Title: 2-Methyleneglutaric acid

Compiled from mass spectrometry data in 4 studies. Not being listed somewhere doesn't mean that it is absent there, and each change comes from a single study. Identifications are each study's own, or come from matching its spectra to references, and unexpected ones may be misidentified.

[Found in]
* blood plasma (Homo sapiens) | 1 study
* platelets (Homo sapiens) | 1 study
* peritoneal macrophages (Mus musculus) | 1 study
* peritoneal macrophages (Mus musculus with Homo sapiens) | 1 study
* liver (Rattus norvegicus) | 1 study

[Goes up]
* 4 °C with agitation vs 22 °C with agitation, day 14 of storage — donated human platelet concentrates in plasma — 1.8× (n=8)
* 4 °C without agitation vs 22 °C with agitation, day 14 of storage — donated human platelet concentrates in plasma — 1.8× (n=8)